LOC100500108 (60S ribosomal protein L18a), Glycine max

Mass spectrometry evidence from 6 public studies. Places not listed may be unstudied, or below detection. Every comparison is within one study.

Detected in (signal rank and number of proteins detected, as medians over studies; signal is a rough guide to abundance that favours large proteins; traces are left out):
- radicle  rank 160 of 3100 (1 study)
- leaf  rank 560 of 4500 (2 studies, 500 to 630)
- root  rank 910 of 5500 (1 study)
- alternative protein food  rank 910 of 4300 (1 study)
- seed  rank 1300 of 3500 (1 study)